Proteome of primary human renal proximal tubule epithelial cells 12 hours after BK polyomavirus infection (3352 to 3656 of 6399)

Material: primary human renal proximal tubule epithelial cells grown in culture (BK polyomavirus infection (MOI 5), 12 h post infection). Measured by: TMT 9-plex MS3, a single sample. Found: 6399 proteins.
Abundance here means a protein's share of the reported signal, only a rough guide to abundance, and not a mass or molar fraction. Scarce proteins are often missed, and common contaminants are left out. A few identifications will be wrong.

AP3M1 (AP-3 complex subunit mu-1) [53 ppm]
MAGED1 (Melanoma-associated antigen D1) [53 ppm]
EXOG (Nuclease EXOG, mitochondrial) [53 ppm]
OPLAH (5-oxoprolinase) [53 ppm]
ESF1 (ESF1 homolog) [53 ppm]
ZNF414 (Zinc finger protein 414) [53 ppm]
AKT1 (RAC-alpha serine/threonine-protein kinase) [53 ppm]
UBL5 (Ubiquitin-like protein 5) [53 ppm]
RPS29 (Small ribosomal subunit protein uS14) [53 ppm]
CSNK1G1 (Casein kinase I isoform gamma-1) [53 ppm]
CPNE7 (Copine-7) [53 ppm]
OMA1 (Metalloendopeptidase OMA1, mitochondrial) [53 ppm]
MTMR10 (Myotubularin-related protein 10) [53 ppm]
DPP7 (Dipeptidyl peptidase 2) [53 ppm]
RHOT2 (Mitochondrial Rho GTPase 2) [53 ppm]
DPM1 (Dolichol-phosphate mannosyltransferase subunit 1) [53 ppm]
COQ8B (Atypical kinase COQ8B, mitochondrial) [53 ppm]
POGZ (Pogo transposable element with ZNF domain) [53 ppm]
PNISR (Arginine/serine-rich protein PNISR) [53 ppm]
LAMC2 (Laminin subunit gamma-2) [53 ppm]
USP4 (Ubiquitin carboxyl-terminal hydrolase 4) [53 ppm]
BCKDHB (2-oxoisovalerate dehydrogenase subunit beta, mitochondrial) [53 ppm]
SUMO3 (Small ubiquitin-related modifier 3) [53 ppm]
NCBP1 (Nuclear cap-binding protein subunit 1) [53 ppm]
L7N2F9 (V-SNARE coiled-coil homology domain-containing protein) [53 ppm]
ZNF800 (Zinc finger protein 800) [53 ppm]
GNA13 (Guanine nucleotide-binding protein subunit alpha-13) [53 ppm]
DHX36 (ATP-dependent DNA/RNA helicase DHX36) [53 ppm]
DNAJC5 (DnaJ homolog subfamily C member 5) [53 ppm]
SNX17 (Sorting nexin-17) [52 ppm]
TENM4 (Teneurin-4) [52 ppm]
MTM1 (Myotubularin) [52 ppm]
LMTK2 (Serine/threonine-protein kinase LMTK2) [52 ppm]
OXSM (3-oxoacyl-[acyl-carrier-protein] synthase, mitochondrial) [52 ppm]
SLC44A1 (Choline transporter-like protein 1) [52 ppm]
BTAF1 (TATA-binding protein-associated factor 172) [52 ppm]
UBA5 (Ubiquitin-like modifier-activating enzyme 5) [52 ppm]
NT5DC1 (5'-nucleotidase domain-containing protein 1) [52 ppm]
MCUB (Calcium uniporter regulatory subunit MCUb, mitochondrial) [52 ppm]
SNRPA1 (U2 small nuclear ribonucleoprotein A') [52 ppm]
GALC (Galactocerebrosidase) [52 ppm]
MITF (Microphthalmia-associated transcription factor) [52 ppm]
RIOK3 (Serine/threonine-protein kinase RIO3) [52 ppm]
PLGRKT (Plasminogen receptor (KT)) [52 ppm]
RUFY2 (RUN and FYVE domain-containing protein 2) [52 ppm]
SLC12A2 (Solute carrier family 12 member 2) [52 ppm]
AGPAT4 (1-acyl-sn-glycerol-3-phosphate acyltransferase delta) [52 ppm]
RABGAP1L (Rab GTPase-activating protein 1-like) [52 ppm]
NCBP2 (Nuclear cap-binding protein subunit 2) [52 ppm]
RHBDF1 (Inactive rhomboid protein 1) [52 ppm]
GSTM2 (Glutathione S-transferase Mu 2) [52 ppm]
CTBS (Di-N-acetylchitobiase) [52 ppm]
NUP62 (Nuclear pore glycoprotein p62) [52 ppm]
MTMR14 (Phosphatidylinositol-3,5-bisphosphate 3-phosphatase MTMR14) [52 ppm]
SPTLC2 (Serine palmitoyltransferase 2) [52 ppm]
XRCC1 (DNA repair protein XRCC1) [52 ppm]
FAM83H (Protein FAM83H) [52 ppm]
NOP10 (H/ACA ribonucleoprotein complex subunit 3) [52 ppm]
TMEM106B (Transmembrane protein 106B) [52 ppm]
WAC (WW domain-containing adapter protein with coiled-coil) [52 ppm]
COMMD1 (COMM domain-containing protein 1) [52 ppm]
MTHFS (5-formyltetrahydrofolate cyclo-ligase) [52 ppm]
THUMPD3 (tRNA (guanine(6)-N(2))-methyltransferase THUMP3) [52 ppm]
CBX1 (Chromobox protein homolog 1) [52 ppm]
MYD88 (Myeloid differentiation primary response protein MyD88) [52 ppm]
DYNC1I1 (Cytoplasmic dynein 1 intermediate chain 1) [52 ppm]
SEPTIN11 (Septin-11) [52 ppm]
IMPDH1 (Inosine-5'-monophosphate dehydrogenase 1) [51 ppm]
PRXL2A (Peroxiredoxin-like 2A) [51 ppm]
PTPN2 (Tyrosine-protein phosphatase non-receptor type 2) [51 ppm]
BCAR3 (Breast cancer anti-estrogen resistance protein 3) [51 ppm]
NMI (N-myc-interactor) [51 ppm]
SCAMP3 (Secretory carrier-associated membrane protein 3) [51 ppm]
TUT7 (Terminal uridylyltransferase 7) [51 ppm]
ZC3H4 (Zinc finger CCCH domain-containing protein 4) [51 ppm]
LSM1 (U6 snRNA-associated Sm-like protein LSm1) [51 ppm]
GLA (Alpha-galactosidase A) [51 ppm]
DDX47 (Probable ATP-dependent RNA helicase DDX47) [51 ppm]
SALL1 (Sal-like protein 1) [51 ppm]
CRIP1 (Cysteine-rich protein 1) [51 ppm]
ARL6IP5 (PRA1 family protein 3) [51 ppm]
DAG1 (Dystroglycan 1) [51 ppm]
GID8 (Glucose-induced degradation protein 8 homolog) [51 ppm]
RILPL1 (RILP-like protein 1) [51 ppm]
GSPT2 (Eukaryotic peptide chain release factor GTP-binding subunit ERF3B) [51 ppm]
METTL13 (eEF1A lysine and N-terminal methyltransferase) [51 ppm]
ERGIC2 (Endoplasmic reticulum-Golgi intermediate compartment protein 2) [51 ppm]
EXOSC1 (Exosome complex component CSL4) [51 ppm]
NTMT1 (N-terminal Xaa-Pro-Lys N-methyltransferase 1) [51 ppm]
GALNT4 (Polypeptide N-acetylgalactosaminyltransferase 4) [51 ppm]
PIK3C3 (Phosphatidylinositol 3-kinase catalytic subunit type 3) [51 ppm]
TUT4 (Terminal uridylyltransferase 4) [51 ppm]
GALE (UDP-glucose 4-epimerase) [51 ppm]
UROD (Uroporphyrinogen decarboxylase) [51 ppm]
KLHL13 (Kelch-like protein 13) [51 ppm]
TRPV2 (Transient receptor potential cation channel subfamily V member 2) [51 ppm]
GLUL (Glutamine synthetase) [51 ppm]
SPTY2D1 (Protein SPT2 homolog) [51 ppm]
DIMT1 (Dimethyladenosine transferase) [51 ppm]
FBXL20 (F-box/LRR-repeat protein 20) [51 ppm]
CHMP3 (Charged multivesicular body protein 3) [51 ppm]
SRA1 (Steroid receptor RNA activator 1) [51 ppm]
ORC3 (Origin recognition complex subunit 3) [51 ppm]
HINT2 (Adenosine 5'-monophosphoramidase HINT2) [51 ppm]
LHPP (Phospholysine phosphohistidine inorganic pyrophosphate phosphatase) [51 ppm]
IMPA2 (Inositol monophosphatase 2) [51 ppm]
USP39 (Ubiquitin carboxyl-terminal hydrolase 39) [51 ppm]
NUP58 (Nucleoporin p58/p45) [50 ppm]
DHCR7 (7-dehydrocholesterol reductase) [50 ppm]
RRM2B (Ribonucleoside-diphosphate reductase subunit M2 B) [50 ppm]
NSMCE3 (Non-structural maintenance of chromosomes element 3 homolog) [50 ppm]
MTHFD2 (Bifunctional methylenetetrahydrofolate dehydrogenase/cyclohydrolase, mitochondrial) [50 ppm]
CLCN7 (H(+)/Cl(-) exchange transporter 7) [50 ppm]
VPS41 (Vacuolar protein sorting-associated protein 41 homolog) [50 ppm]
BCAS3 (BCAS3 microtubule associated cell migration factor) [50 ppm]
COPS6 (COP9 signalosome complex subunit 6) [50 ppm]
BACC1 (BPTF-associated chromatin complex component 1) [50 ppm]
ALDH1L2 (Mitochondrial 10-formyltetrahydrofolate dehydrogenase) [50 ppm]
POFUT2 (GDP-fucose protein O-fucosyltransferase 2) [50 ppm]
PLXNB1 (Plexin-B1) [50 ppm]
INTS9 (Integrator complex subunit 9) [50 ppm]
ZFAND6 (AN1-type zinc finger protein 6) [50 ppm]
GNPNAT1 (Glucosamine 6-phosphate N-acetyltransferase) [50 ppm]
EIF1AX (Eukaryotic translation initiation factor 1A, X-chromosomal) [50 ppm]
ZFYVE16 (Zinc finger FYVE domain-containing protein 16) [50 ppm]
GABARAPL1 (Gamma-aminobutyric acid receptor-associated protein-like 1) [50 ppm]
INTS13 (Integrator complex subunit 13) [50 ppm]
RBM45 (RNA-binding protein 45) [50 ppm]
PRKAB1 (5'-AMP-activated protein kinase subunit beta-1) [50 ppm]
ALS2 (Alsin) [50 ppm]
TMX1 (Thioredoxin-related transmembrane protein 1) [50 ppm]
ZBTB21 (Zinc finger and BTB domain-containing protein 21) [50 ppm]
MEPCE (7SK snRNA methylphosphate capping enzyme) [50 ppm]
SPCS3 (Signal peptidase complex subunit 3) [50 ppm]
ABI2 (Abl interactor 2) [50 ppm]
UAP1L1 (UDP-N-acetylhexosamine pyrophosphorylase-like protein 1) [50 ppm]
CD99 (CD99 antigen) [50 ppm]
UTP25 (U3 small nucleolar RNA-associated protein 25 homolog) [50 ppm]
MRPL48 (Large ribosomal subunit protein mL48) [50 ppm]
ENY2 (Transcription and mRNA export factor ENY2) [50 ppm]
C1GALT1 (Glycoprotein-N-acetylgalactosamine 3-beta-galactosyltransferase 1) [49 ppm]
FMNL3 (Formin-like protein 3) [49 ppm]
ZNF318 (Zinc finger protein 318) [49 ppm]
MCM3AP (Germinal-center associated nuclear protein) [49 ppm]
CSNK1A1 (Casein kinase I isoform alpha) [49 ppm]
YTHDF1 (YTH domain-containing family protein 1) [49 ppm]
SDF2 (Stromal cell-derived factor 2) [49 ppm]
MMS19 (MMS19 nucleotide excision repair protein homolog) [49 ppm]
ADRM1 (Proteasomal ubiquitin receptor ADRM1) [49 ppm]
POLDIP2 (Polymerase delta-interacting protein 2) [49 ppm]
LIG1 (DNA ligase 1) [49 ppm]
YEATS2 (YEATS domain-containing protein 2) [49 ppm]
GTF2H3 (General transcription factor IIH subunit 3) [49 ppm]
COMMD10 (COMM domain-containing protein 10) [49 ppm]
PDP1 ([Pyruvate dehydrogenase [acetyl-transferring]]-phosphatase 1, mitochondrial) [49 ppm]
CLGN (Calmegin) [49 ppm]
CUL7 (Cullin-7) [49 ppm]
ARSA (Arylsulfatase A) [49 ppm]
H3BRJ5 (Tripartite motif-containing protein 59) [49 ppm]
PMS2 (Mismatch repair endonuclease PMS2) [49 ppm]
SH3BP4 (SH3 domain-binding protein 4) [49 ppm]
NCKIPSD (NCK-interacting protein with SH3 domain) [49 ppm]
KCTD9 (BTB/POZ domain-containing protein KCTD9) [49 ppm]
SMIM12 (Small integral membrane protein 12) [49 ppm]
NELFCD (Negative elongation factor complex member C/D) [49 ppm]
SURF6 (Surfeit locus protein 6) [49 ppm]
RNF31 (E3 ubiquitin-protein ligase RNF31) [49 ppm]
DCAF1 (DDB1- and CUL4-associated factor 1) [49 ppm]
EIF3K (Eukaryotic translation initiation factor 3 subunit K) [49 ppm]
SNCA (Alpha-synuclein) [49 ppm]
MBP (Myelin basic protein) [49 ppm]
CSRP2 (Cysteine and glycine-rich protein 2) [49 ppm]
EP400 (E1A-binding protein p400) [49 ppm]
PHF5A (PHD finger-like domain-containing protein 5A) [49 ppm]
UBR7 (Putative E3 ubiquitin-protein ligase UBR7) [49 ppm]
NOL10 (Nucleolar protein 10) [49 ppm]
TXN2 (Thioredoxin, mitochondrial) [49 ppm]
NECTIN3 (Nectin-3) [49 ppm]
MRPL10 (Large ribosomal subunit protein uL10m) [49 ppm]
CCDC86 (Coiled-coil domain-containing protein 86) [48 ppm]
MARF1 (Meiosis regulator and mRNA stability factor 1) [48 ppm]
DNASE2 (Deoxyribonuclease-2-alpha) [48 ppm]
PTGR2 (Prostaglandin reductase 2) [48 ppm]
ARIH2 (E3 ubiquitin-protein ligase ARIH2) [48 ppm]
PHLDA1 (Pleckstrin homology-like domain family A member 1) [48 ppm]
PPP6R1 (Serine/threonine-protein phosphatase 6 regulatory subunit 1) [48 ppm]
STX16-NPEPL1 (Syntaxin-16) [48 ppm]
SLC44A2 (Choline transporter-like protein 2) [48 ppm]
PAK4 (Serine/threonine-protein kinase PAK 4) [48 ppm]
PIEZO1 (Piezo-type mechanosensitive ion channel component 1) [48 ppm]
H1-10 (Histone H1.10) [48 ppm]
MTMR9 (Myotubularin-related protein 9) [48 ppm]
WDR12 (Ribosome biogenesis protein WDR12) [48 ppm]
PRKACB (cAMP-dependent protein kinase catalytic subunit beta) [48 ppm]
LRRFIP2 (Leucine-rich repeat flightless-interacting protein 2) [48 ppm]
MBD2 (Methyl-CpG-binding domain protein 2) [48 ppm]
BCCIP (BRCA2 and CDKN1A-interacting protein) [48 ppm]
UBE2V2 (Ubiquitin-conjugating enzyme E2 variant 2) [48 ppm]
RNASEL (2-5A-dependent ribonuclease) [48 ppm]
CIT (Citron Rho-interacting kinase) [48 ppm]
TMED8 (Protein TMED8) [48 ppm]
DNAJC16 (DnaJ homolog subfamily C member 16) [48 ppm]
WARS2 (Tryptophan--tRNA ligase, mitochondrial) [48 ppm]
TMTC4 (Protein O-mannosyl-transferase TMTC4) [48 ppm]
FAM91A1 (Protein FAM91A1) [48 ppm]
BCL9L (B-cell CLL/lymphoma 9-like protein) [48 ppm]
PCF11 (Pre-mRNA cleavage complex 2 protein Pcf11) [48 ppm]
TRA2B (Transformer-2 protein homolog beta) [48 ppm]
BTF3L4 (Transcription factor BTF3 homolog 4) [48 ppm]
GNPDA2 (Glucosamine-6-phosphate deaminase 2) [48 ppm]
EPN2 (Epsin-2) [48 ppm]
PPP1CC (Serine/threonine-protein phosphatase PP1-gamma catalytic subunit) [48 ppm]
LLGL2 (LLGL scribble cell polarity complex component 2) [48 ppm]
TRIR (Telomerase RNA component interacting RNase) [47 ppm]
UBXN1 (UBX domain-containing protein 1) [47 ppm]
UCC1 (Mammalian ependymin-related protein 1) [47 ppm]
HLA-B (HLA class I histocompatibility antigen, B alpha chain) [47 ppm]
TMX2 (Thioredoxin-related transmembrane protein 2) [47 ppm]
GHDC (GH3 domain-containing protein) [47 ppm]
KXD1 (KxDL motif-containing protein 1) [47 ppm]
SMYD5 (Protein-lysine N-trimethyltransferase SMYD5) [47 ppm]
CAMKK2 (Calcium/calmodulin-dependent protein kinase kinase 2) [47 ppm]
TUBGCP6 (Gamma-tubulin complex component 6) [47 ppm]
CREB5 (Cyclic AMP-responsive element-binding protein 5) [47 ppm]
SNX8 (Sorting nexin-8) [47 ppm]
NUP155 (Nuclear pore complex protein Nup155) [47 ppm]
CHCHD5 (Coiled-coil-helix-coiled-coil-helix domain-containing protein 5) [47 ppm]
SSU72 (RNA polymerase II subunit A C-terminal domain phosphatase SSU72) [47 ppm]
SZRD1 (SUZ RNA-binding domain-containing) [47 ppm]
TMED9 (Transmembrane emp24 domain-containing protein 9) [47 ppm]
NUCKS1 (Nuclear ubiquitous casein and cyclin-dependent kinase substrate 1) [47 ppm]
INTS14 (Integrator complex subunit 14) [47 ppm]
WDR35 (WD repeat-containing protein 35) [47 ppm]
RIN1 (Ras and Rab interactor 1) [47 ppm]
B4GALT1 (Beta-1,4-galactosyltransferase 1) [47 ppm]
PYCR3 (Pyrroline-5-carboxylate reductase 3) [47 ppm]
RHPN2 (Rhophilin-2) [47 ppm]
PELP1 (Proline-, glutamic acid- and leucine-rich protein 1) [47 ppm]
CDK4 (Cyclin-dependent kinase 4) [47 ppm]
VTI1A (Vesicle transport through interaction with t-SNAREs homolog 1A) [47 ppm]
PPAN (Suppressor of SWI4 1 homolog) [47 ppm]
HECTD4 (Probable E3 ubiquitin-protein ligase HECTD4) [47 ppm]
SSR2 (Translocon-associated protein subunit beta) [47 ppm]
TELO2 (Telomere length regulation protein TEL2 homolog) [47 ppm]
TRMT61A (tRNA (adenine(58)-N(1))-methyltransferase catalytic subunit TRMT61A) [47 ppm]
GDAP2 (Ganglioside-induced differentiation-associated protein 2) [47 ppm]
ARSE (Arylsulfatase E) [47 ppm]
GPD1 (Glycerol-3-phosphate dehydrogenase [NAD(+)], cytoplasmic) [46 ppm]
IRAK4 (Interleukin-1 receptor-associated kinase 4) [46 ppm]
METTL5 (Methyltransferase-like protein 5) [46 ppm]
CAP2 (Adenylyl cyclase-associated protein 2) [46 ppm]
ZC3HC1 (Zinc finger C3HC-type protein 1) [46 ppm]
DTD1 (D-aminoacyl-tRNA deacylase 1) [46 ppm]
UBE2H (Ubiquitin-conjugating enzyme E2 H) [46 ppm]
ANTXR2 (Anthrax toxin receptor 2) [46 ppm]
RB1CC1 (RB1-inducible coiled-coil protein 1) [46 ppm]
SLC26A2 (Sulfate transporter) [46 ppm]
PLIN2 (Perilipin-2) [46 ppm]
LSM7 (U6 snRNA-associated Sm-like protein LSm7) [46 ppm]
PEAK1 (Inactive tyrosine-protein kinase PEAK1) [46 ppm]
MT-CO2 (Cytochrome c oxidase subunit 2) [46 ppm]
CPVL (Probable serine carboxypeptidase CPVL) [46 ppm]
GBP3 (Guanylate-binding protein 3) [46 ppm]
EXOSC3 (Exosome complex component RRP40) [46 ppm]
NHP2 (H/ACA ribonucleoprotein complex subunit 2) [46 ppm]
SDCBP (Syntenin-1) [46 ppm]
COA6 (Cytochrome c oxidase assembly factor 6 homolog) [46 ppm]
PPP4R2 (Serine/threonine-protein phosphatase 4 regulatory subunit 2) [46 ppm]
GABPA (GA-binding protein alpha chain) [46 ppm]
SUMF1 (Formylglycine-generating enzyme) [46 ppm]
RAB6B (Ras-related protein Rab-6B) [46 ppm]
C2CD5 (C2 domain-containing protein 5) [46 ppm]
FAIM (Fas apoptotic inhibitory molecule 1) [46 ppm]
IPO13 (Importin-13) [46 ppm]
TTN (Titin) [46 ppm]
RWDD1 (RWD domain-containing protein 1) [46 ppm]
DIS3L (DIS3-like exonuclease 1) [46 ppm]
ME3 (NADP-dependent malic enzyme, mitochondrial) [46 ppm]
ARID1B (AT-rich interactive domain-containing protein 1B) [46 ppm]
CDH2 (Cadherin-2) [46 ppm]
POLR3E (DNA-directed RNA polymerase III subunit RPC5) [46 ppm]
FGD6 (FYVE, RhoGEF and PH domain-containing protein 6) [46 ppm]
NDUFAF7 (Protein arginine methyltransferase NDUFAF7, mitochondrial) [46 ppm]
SRSF7 (Serine/arginine-rich splicing factor 7) [46 ppm]
IBTK (Inhibitor of Bruton tyrosine kinase) [46 ppm]
CAPN7 (Calpain-7) [46 ppm]
DRAP1 (Dr1-associated corepressor) [46 ppm]
SEC61B (Protein transport protein Sec61 subunit beta) [45 ppm]
CASP4 (Caspase-4) [45 ppm]
RBM6 (RNA-binding protein 6) [45 ppm]
SLC4A2 (Anion exchange protein 2) [45 ppm]
TRAPPC2L (Trafficking protein particle complex subunit 2-like protein) [45 ppm]
OGFR (Opioid growth factor receptor) [45 ppm]
STK33 (Serine/threonine-protein kinase 33) [45 ppm]
CWC27 (Spliceosome-associated protein CWC27 homolog) [45 ppm]
PYM1 (Partner of Y14 and mago) [45 ppm]
VPS52 (Vacuolar protein sorting-associated protein 52 homolog) [45 ppm]
GCC1 (GRIP and coiled-coil domain-containing protein 1) [45 ppm]
MTMR12 (Myotubularin-related protein 12) [45 ppm]
ATXN3 (Ataxin-3) [45 ppm]
CDK5RAP3 (CDK5 regulatory subunit-associated protein 3) [45 ppm]
WDR18 (WD repeat-containing protein 18) [45 ppm]
BOD1 (Biorientation of chromosomes in cell division protein 1) [45 ppm]
UTP18 (U3 small nucleolar RNA-associated protein 18 homolog) [45 ppm]
SLC39A14 (Metal cation symporter ZIP14) [45 ppm]